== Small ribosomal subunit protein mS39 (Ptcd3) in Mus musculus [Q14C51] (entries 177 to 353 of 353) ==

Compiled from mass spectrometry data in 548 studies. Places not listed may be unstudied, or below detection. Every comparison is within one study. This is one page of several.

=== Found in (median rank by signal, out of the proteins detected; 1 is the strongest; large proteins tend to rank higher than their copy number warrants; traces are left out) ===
- lung	rank 3200 of 7100 (8 studies, middle half 2300 to 4000)
- muscle stem cells	rank 2900 of 5900 (2 studies, 2600 to 3200)
- pancreatic cancer cells	rank 3200 of 7100 (1 study)
- spleen	rank 3100 of 6600 (11 studies, middle half 2100 to 3800)
- MutuDC cells	rank 3100 of 6400 (1 study)
- cultured hippocampal neurons	rank 2500 of 4400 (1 study)
- epididymal white adipose tissue	rank 3000 of 6200 (3 studies, 2900 to 3600)
- spinal cord macrophages	rank 3500 of 8400 (1 study)
- retina	rank 3100 of 6100 (5 studies, 2200 to 4400)
- submandibular gland	rank 2400 of 3900 (1 study)
- forebrain excitatory neurons	rank 2700 of 4700 (1 study)
- brain endothelial cells	rank 3100 of 6400 (2 studies, 3100 to 3200)
- bone marrow	rank 3500 of 7600 (2 studies, 3300 to 3600)
- cortico-hippocampal neurons	rank 2500 of 3800 (1 study)
- bone marrow-derived macrophages	rank 3200 of 6300 (6 studies, 1800 to 3800)
- GT1-7 cells	rank 2500 of 3700 (1 study)
- naive CD4+ T cells	rank 2600 of 4200 (2 studies, 2400 to 2900)
- skin fibroblasts	rank 3000 of 5400 (1 study)
- midbrain	rank 2900 of 5100 (1 study)
- small cell lung cancer cells	rank 3100 of 5700 (1 study)
- sublingual gland	rank 2600 of 3900 (1 study)
- MIN6 cells	rank 3200 of 5600 (2 studies, 2000 to 4400)
- hypothalamus	rank 3600 of 7100 (3 studies, 3300 to 4100)
- γδT17 cells	rank 3300 of 6100 (1 study)
- pericytes	rank 3000 of 5000 (1 study)
- full-grown oocytes	rank 2800 of 4200 (1 study)
- lung tumor	rank 3300 of 5500 (1 study)
- neural retina	rank 3500 of 6200 (2 studies, 2800 to 4100)
- sperm	rank 3000 of 4700 (2 studies, 2600 to 3400)
- microglia	rank 3500 of 6100 (6 studies, 1600 to 5500)
- subcutaneous white adipose tissue	rank 3500 of 6100 (3 studies, 3300 to 4000)
- cultured microglia	rank 3700 of 7000 (1 study)
- cerebellum	rank 3600 of 6500 (4 studies, 2500 to 4600)
- lung adenocarcinoma cells	rank 3300 of 5500 (1 study)
- late 1-cell embryo	rank 3300 of 5200 (2 studies, 3200 to 3300)
- paw skin	rank 3800 of 6900 (2 studies, 3200 to 4400)
- Paneth cells	rank 3100 of 4600 (1 study)
- calvarial osteoblasts	rank 3200 of 4800 (1 study)
- neocortex	rank 3400 of 5100 (1 study)
- mast cells	rank 3900 of 6600 (1 study)
- marginal zone B cells	rank 3400 of 4900 (1 study)
- splenic marginal zone B cells	rank 3400 of 4900 (1 study)
- liver sinusoidal endothelial cells	rank 4100 of 6500 (1 study)
- gonadal adipose tissue	rank 4000 of 6400 (1 study)
- thoracic aorta	rank 4600 of 7900 (1 study)
- peritoneal macrophages	rank 4400 of 6800 (1 study)
- splenic red pulp macrophages	rank 4300 of 6400 (1 study)
- forearm bone	rank 4400 of 6400 (1 study)
- mammary xenograft tumor (Homo sapiens with Mus musculus)	rank 5400 of 8100 (1 study)

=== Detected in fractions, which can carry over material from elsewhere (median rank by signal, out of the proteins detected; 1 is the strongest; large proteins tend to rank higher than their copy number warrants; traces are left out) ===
- brown adipocytes, mitochondria	rank 300 of 3200 (1 study)
- neocortex, 80S ribosomes	rank 280 of 2200 (1 study)
- heart, mitochondria	rank 280 of 1700 (3 studies, 260 to 370)
- macrophages, ribosomes	rank 280 of 1400 (1 study)
- heart left ventricle, soluble fraction	rank 520 of 3800 (1 study)
- brown adipose tissue, mitochondria	rank 370 of 1500 (3 studies, 290 to 420)
- mesothelial cells, membranes	rank 770 of 6000 (1 study)
- neocortex, polysomes	rank 480 of 2000 (1 study)
- liver, mitochondria	rank 400 of 1400 (1 study)
- hepatic stellate cells, membranes	rank 680 of 3900 (1 study)
- kidney, mitochondria	rank 460 of 1600 (1 study)
- small intestinal epithelial cells, membranes	rank 960 of 6400 (1 study)
- iKras PDAC cells, RNA-bound proteins (OOPS interface)	rank 670 of 2600 (1 study)
- primary hepatocytes, insoluble fraction	rank 630 of 2200 (1 study)
- primary myoblasts, cytoplasm	rank 840 of 3800 (1 study)
- liver, cytoplasm	rank 1100 of 6600 (1 study)
- gastrocnemius muscle, soluble fraction	rank 930 of 4300 (1 study)
- bone marrow, membranes	rank 1300 of 8500 (1 study)
- intestinal organoids, mitochondria	rank 760 of 2700 (1 study)
- heart, membranes	rank 930 of 3800 (2 studies, 780 to 1100)
- embryonic stem cells, nucleus	rank 1200 of 6700 (1 study)
- embryonic fibroblasts, membranes	rank 960 of 3700 (1 study)
- hippocampus, synaptosomes	rank 1200 of 5300 (2 studies, 500 to 1900)
- embryonic stem cells, nuclear extract	rank 1100 of 3800 (1 study)
- retina, membranes	rank 1200 of 4200 (1 study)
- cerebral cortex, synaptoneurosomes	rank 1800 of 8600 (1 study)
- cerebral cortex, synaptosomes	rank 1900 of 8100 (1 study)
- striatum, synaptosomes	rank 2100 of 7800 (1 study)

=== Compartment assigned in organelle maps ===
- mitochondrion	cortical neurons, primary neurons, liver, E14TG2a cells, RAW264.7 cells

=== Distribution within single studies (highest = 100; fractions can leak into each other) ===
- kidney 100, liver 58, brain 33
- kidney 100, thymus 19, spleen 12, lung 12
- blastocyst 100, morula 46, 8-cell embryo 42, late 1-cell embryo 39, down to 4-cell embryo 21
- BV-2 cells 100, cultured microglia 30, microglia 9
- kidney 100, liver 88, brain 49
- kidney 100, small intestine 94, stomach 85, liver 80, down to lung 33
- paw skin 100, dorsal root ganglion 96, dorsal spinal cord 66, sciatic nerve 42
- fractions of 4T1 cells: motile vesicles 100, blebbisomes 65, 2800 g pellet 11, large extracellular vesicles 4, down to small extracellular vesicles 1

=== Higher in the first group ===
- LPS + IL-4 stimulation vs naive [primary B cells from mouse lymph nodes, activated in culture]: 2.6× (n=3)
- activated vs naive [primary B cells from mouse lymph nodes]: 2× (n=3)
- LPS and IL-4 (24 h) vs naive [CD19+ B cells sorted from lymph nodes of adult C57BL/6 mice]: 1.7× (n=3)
- anti-CD40 (40 h) vs naive [B cells purified from lymph nodes of adult C57BL/6 mice]: 1.5× (n=3)
- anti-CD40 + IL-4 (40 h) vs naive [B cells purified from lymph nodes of adult C57BL/6 mice]: 1.9× (n=3)
- anti-IgM (40 h) vs naive [B cells purified from lymph nodes of adult C57BL/6 mice]: 2.5× (n=3)
- anti-IgM + anti-CD40 (40 h) vs naive [B cells purified from lymph nodes of adult C57BL/6 mice]: 2.8× (n=3); this study has 2 more such comparisons
- voluntary wheel running vs sedentary, male mice at ZT16 [biceps femoris muscle of young mice]: 1.6× (n=3)
- blastocyst vs full-grown oocyte [blastocysts from C57BL/6J female x PWK/PhJ male mice, cultured in vitro from 8-cell embryos vs full-grown oocytes of C57BL/6J female mice]: quantified only in Blastocyst (n=2)
- CD3/CD28 stimulation for 48 h vs not stimulated, Foxk1 knockout [CD8+ T cells from wild-type mice]: 1.6× (n=4)
- DSS colitis day 38 vs healthy [decellularized extracellular matrix of colon from mice]: 4.5× (n=5)
- CYLD-deficient vs wild-type, day 3 of reprogramming [mouse embryonic fibroblasts and early iPSC colonies during reprogramming with Yamanaka factors]: 1.6× (n=3)
- CYLD-deficient vs wild-type, day 4 of reprogramming [mouse embryonic fibroblasts and early iPSC colonies during reprogramming with Yamanaka factors]: 1.6× (n=3)
- day 3 vs day 0 of reprogramming, wild-type [mouse embryonic fibroblasts and early iPSC colonies during reprogramming with Yamanaka factors]: 1.9× (n=3)
- day 3 vs day 0 of reprogramming, CYLD-deficient [mouse embryonic fibroblasts and early iPSC colonies during reprogramming with Yamanaka factors]: 1.7× (n=3)
- Clpp knockout plus Lonp1 knockdown vs control [immortalized mouse embryonic fibroblasts]: 1.6× (n=3)
- Lonp1 siRNA knockdown vs non-targeting siRNA, both in Clpp knockout cells [immortalized mouse embryonic fibroblasts]: 1.5× (n=3)
- COX10 knockout vs wild type [gastrocnemius muscle of adult male mice]: 2.2× (n=3)
- cardiac-specific Cox10 knockout vs wild type [heart of young mice]: 1.3× (n=5)
- Mterf4 knockout vs control [Percoll-purified mitochondria from hearts of mice]: 6.9× (n=4)
- Lrpprc knockout vs control [Percoll-purified mitochondria from hearts of mice]: 2.7× (n=3)
- Lrpprc knockout vs control at 7 weeks of age [Percoll-purified mitochondria from hearts of mice]: 1.9× (n=4)
- cardiomyocyte Rhot1/2 knockout vs control, at 4 weeks of age [left ventricular heart tissue of mice with cardiomyocyte-selective Rhot1/2 deletion or controls]: 1.5× (n=6)
- 4 weeks vs 1 week of age [kidney of C57BL/6J mice]: 1.5× (n=10)
- liver-specific Lonp1 knockout vs wild type [liver of mice]: 2.2× (n=3)
- p62 T352A knock-in vs p62 wild type, both with hepatocyte Atg7 knockout [cytoplasmic fraction of livers from 3-month-old C57BL/6 mice]: 1.7×
- long-acting glucagon analogue vs vehicle, chow diet [liver of mice]: 1.6× (n=4)
- 4F mini-oocytes (day 21) vs in vivo fully grown oocytes [oocyte-like cells (mini-oocytes) induced in culture from mouse embryonic stem cells vs fully grown oocytes collected from ovaries of mice]: 3.4× (n=3)
- 8F mini-oocytes (day 21) vs in vivo fully grown oocytes [oocyte-like cells (mini-oocytes) induced in culture from mouse embryonic stem cells vs fully grown oocytes collected from ovaries of mice]: 3.5× (n=3)
- 24 h activation with anti-CD3/CD28 vs resting, young mice [naive CD4+ T cells purified from spleens of mice]: 2.6× (n=3)
- 24 h 2D culture of primary hepatocytes vs whole liver [primary hepatocytes isolated from liver of adult male C57BL/6NTac mice and 2D-cultured vs liver of adult male C57BL/6NTac mice]: 3.6× (n=8)
- zygotene vs leptotene spermatocytes [sorted male germ cells from mouse testis]: 1.7× (n=3)
- cold (5 °C) vs thermoneutral (30 °C), 3 weeks [subcutaneous white adipose tissue of male C57BL/6J mice]: 2.9× (n=5)
- 5% protein vs 20% protein diet, both high-carbohydrate, wild type [white adipose tissue of mice]: 2.4× (n=4)

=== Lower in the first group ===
- Lactobacillus reuteri lysate vs untreated, day 8 of differentiation [3T3-L1 adipocytes differentiated in culture]: 2× (n=4)
- Usp30 knockout vs wild type, IL-2 maintained [in vitro activated cytotoxic T lymphocytes from mouse, maintained in IL-2]: 4.9× (n=4)
- Usp30 knockout vs wild type, both restimulated with anti-CD3 for 4.5 h [in vitro activated cytotoxic T lymphocytes from mouse, maintained in IL-2]: 4.2× (n=4)
- Usp30 knockout vs wild type, both restimulated with anti-CD3 for 4.5 h plus cycloheximide [in vitro activated cytotoxic T lymphocytes from mouse, maintained in IL-2]: 5.6× (n=4)
- 1.5 mM IMT (48 h) vs untreated control [mouse embryonic fibroblasts]: 3.9× (n=4)
- heterozygous Chchd10 mutant knock-in vs wild type [heart tissue of mice]: 1.3× (n=4)
- Polrmt knockout vs control [Percoll-purified mitochondria from hearts of mice]: 5.1× (n=9)
- Tfam knockout vs control [Percoll-purified mitochondria from hearts of mice]: 5.3× (n=2)
- Twnk knockout vs control [Percoll-purified mitochondria from hearts of mice]: quantified only in Twnk control (n=3)
- AAV wild-type Rbm20 vs PBS, in wild-type mice [hearts of mice]: 1.3× (n=4)
- day 4 neutrophils vs day 0 progenitors, control cells [neutrophils differentiated from mouse Hoxb8 cells for 4 days vs mouse Hoxb8 cell-derived progenitors, before differentiation]: 1.9× (n=3)
- Pam3CSK4 priming then transfected Kdo2-lipid A vs untreated [immortalized bone-marrow-derived macrophages from mice]: 3× (n=3)
- unilateral ureteral obstruction vs sham operation [kidney of adult mice]: 2.7× (n=5)
- IMT vs vehicle, both on a chow diet [liver tissue of adult male C57BL/6N mice on a chow diet]: 4× (n=3)
- IMT vs vehicle, both on a high-fat diet [liver tissue of adult male C57BL/6N mice on a high-fat diet]: 3.8× (n=3)
- IMT vs vehicle, both on a chow diet [ultrapure mitochondria isolated from liver of adult male C57BL/6N mice on a chow diet]: 5.3× (n=3)
- IMT vs vehicle, both on a high-fat diet [ultrapure mitochondria isolated from liver of adult male C57BL/6N mice on a high-fat diet]: 5.7× (n=3)
- hepatocyte-specific Atg7 knockout vs control [cytoplasmic fraction of livers from 3-month-old C57BL/6 mice]: 2.4×
- obese-mouse adipocyte EVs (ultracentrifugation) vs vehicle [SILAC heavy-labelled mouse MIN6 insulinoma cells]: 1.6× (n=4)
- postnatal day 5 vs day 2 [oocytes isolated from mouse ovaries]: 1.9× (n=6)
- postnatal day 10 vs day 5 [oocytes isolated from mouse ovaries]: 1.9× (n=6)
- postnatal day 15 vs day 10 [oocytes isolated from mouse ovaries]: 1.8× (n=6)
- CAG-TFAM overexpression vs control [skeletal muscle of C57BL/6N mice]: 4.2× (n=4)

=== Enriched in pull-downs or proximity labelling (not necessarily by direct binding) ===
- UV cross-linked vs non-cross-linked, wild type [RNA-bound peptides from brain cells of 12-week-old wild-type and R6/2 Huntington's disease model mice]: 48× (n=5)
- UV cross-linked vs non-cross-linked, R6/2 model [RNA-bound peptides from brain cells of 12-week-old wild-type and R6/2 Huntington's disease model mice]: 20× (n=5)
- Twinkle-APEX2 vs empty vector [APEX2 proximity-labelling streptavidin pull-downs from mouse C2C12 myoblasts]: quantified only in Twinkle-APEX2 (n=3)
- NET RNA probe pull-down vs FLUC RNA probe pull-down [lysates of differentiated mouse CAD cells]: 2.8× (n=4)
- EU-labelled vs no-EU control, 6 h of NANOG degradation [EU-RNA click-chemistry pull-downs from mouse embryonic stem cells]: quantified only in EU 6 h (n=3)
- BIN1 isoform 1-TurboID vs cytosolic TurboID proximity labeling [streptavidin pull-downs of TurboID-biotinylated proteins from hippocampus-cortex of adult C57BL/6J mice expressing TurboID in neurons after 5 days of biotin in drinking water]: 2.9× (n=9)
- hydroxylamine-treated vs no-hydroxylamine control, untreated cells [acyl-biotin exchange pull-downs from immortalized mouse bone marrow-derived macrophages]: 2.8× (n=3)
- photocatalyst CAT-S labeling vs no-catalyst control [streptavidin pull-downs of mitochondrial proximity-labeled proteins from dissociated kidney cells of healthy C57BL/6 mice]: 3.4× (n=3)
- UV-crosslinked vs non-crosslinked oligo-dT pull-down, normoxia [oligo-dT pull-downs of mRNA-bound proteins from mouse mIMCD-3 cells]: 2.4× (n=4)
- UV-crosslinked vs non-crosslinked oligo-dT pull-down, hypoxia [oligo-dT pull-downs of mRNA-bound proteins from mouse mIMCD-3 cells]: 2.4× (n=3)
- let-7c pull-down vs negative control RNA pull-down [RNA pull-downs from mouse Neuro-2a cells]: quantified only in let-7c (n=3)
- let-7c pull-down vs beads alone [RNA pull-downs from mouse Neuro-2a cells]: quantified only in let-7c (n=3)
- NET RNA probe pull-down vs FLUC RNA probe pull-down [lysates of differentiated mouse Neuro-2a cells]: 2.6× (n=4)
- wild-type SFPQ pull-down vs empty vector [co-immunoprecipitations from mouse N2A cells expressing HA-tagged human SFPQ variants or empty vector]: 2.1× (n=4)
- altSFPQ pull-down vs empty vector [co-immunoprecipitations from mouse N2A cells expressing HA-tagged human SFPQ variants or empty vector]: 2.1× (n=4)
- NLS-truncated SFPQ pull-down vs empty vector [co-immunoprecipitations from mouse N2A cells expressing HA-tagged human SFPQ variants or empty vector]: 2.1× (n=4)
- BIN1 isoform 1-TurboID vs cytosolic TurboID proximity labeling [streptavidin pull-downs of TurboID-biotinylated proteins from mouse N2a neuroblastoma cells stably expressing TurboID, labelled with 50 µM biotin for 30 min]: 16× (n=3)
- SSBP1 antibody vs PABPC1 antibody [antibody-guided proximity-labeling pull-downs from mouse RAW264.7 macrophage cells]: 2.7× (n=3)
- TurboID-TTP pull-down vs TurboID alone, both after LPS for 4 h [streptavidin pull-downs of biotinylated proteins from mouse RAW264.7 macrophage cells expressing TurboID]: 5.1× (n=3)
- TurboID-TTP pull-down vs TurboID alone, both after epoxomicin for 4 h [streptavidin pull-downs of biotinylated proteins from mouse RAW264.7 macrophage cells expressing TurboID]: 2.3× (n=3)

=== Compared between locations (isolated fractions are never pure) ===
- MoVes vs small EVs [extracellular vesicles from mouse 4T1 breast cancer cells]: 130× higher (n=3)
- MoVes vs large EVs [extracellular vesicles from mouse 4T1 breast cancer cells]: 21× higher (n=3)
- heart vs brown adipose tissue [Mus musculus mitochondria]: 2.1× lower (n=5)
- kidney vs brain [Mus musculus]: 3× higher (n=2)
- kidney vs brain [Mus musculus]: 2× higher (n=2)
- liver vs brain [Mus musculus]: 1.8× higher (n=2)
- lung vs kidney [Mus musculus]: 7.6× lower (n=3)
- lung vs liver, ZT7 [Mus musculus nuclear extract]: 1.9× lower (n=3)
- lung vs liver, ZT10 [Mus musculus nuclear extract]: 3.4× lower (n=3)
- epithelial cell-enriched fraction vs whole jejunum tissue [Mus musculus]: 1.7× higher (n=9)
- exosomes vs parental cell lysate [Mus musculus T-cell blasts]: 4.3× lower (n=3)
- TIS vs parental cell lysate [Mus musculus T-cell blasts]: 4.4× lower (n=3)

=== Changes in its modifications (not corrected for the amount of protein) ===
- T667 phosphorylation (Q14C51): TNF vs untreated, both insulin-stimulated [mouse 3T3-L1 adipocytes differentiated in culture]: 2.9× lower (n=4)